BT_4053 Putative membrane transport protein, Bacteroides thetaiotaomicron [Q8A0G8]

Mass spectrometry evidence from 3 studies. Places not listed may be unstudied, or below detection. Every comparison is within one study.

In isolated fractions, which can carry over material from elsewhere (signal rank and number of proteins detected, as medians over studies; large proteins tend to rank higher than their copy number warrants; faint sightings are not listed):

* cultured cells, membranes; #800 of 3200 (1 study)

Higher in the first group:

* Bacteroides thetaiotaomicron VPI-5482 cultures in minimal medium; mucin vs glucose as sole carbon source: 2.1× (n=3)
* whole cells of Bacteroides thetaiotaomicron VPI-5482; BT1221 (G6PDH) deletion vs wild type: 1.5× (n=6)